BAX, Uncharacterized protein, Sus scrofa [A0A286ZTT0]

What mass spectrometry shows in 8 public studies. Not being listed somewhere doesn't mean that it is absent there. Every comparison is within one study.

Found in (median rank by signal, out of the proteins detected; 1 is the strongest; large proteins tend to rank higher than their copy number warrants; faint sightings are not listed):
- pancreas	no. 500 of 6900 (1 study)
- pancreatic ductal organoids	no. 920 of 8300 (1 study)
- cecum	no. 800 of 3500 (1 study)
- anterior pituitary cells	no. 1200 of 6400 (1 study)
- lung	no. 1600 of 6100 (1 study)
- stomach fundus	no. 1200 of 2400 (1 study)
- stomach pylorus	no. 1600 of 3000 (1 study)
- ileum	no. 1700 of 3300 (1 study)
- granulosa cells	no. 1800 of 3700 (2 studies, 1700 to 1900)
- longissimus dorsi muscle	no. 2200 of 5100 (1 study)
- proximal colon	no. 1900 of 3500 (1 study)
- duodenum	no. 2000 of 3500 (1 study)
- jejunum	no. 2200 of 3500 (1 study)
- distal colon	no. 2100 of 3200 (1 study)

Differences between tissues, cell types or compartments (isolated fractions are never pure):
- jejunum vs proximal colon [gastrointestinal mucus of adult pig]: 1.5× higher (n=3)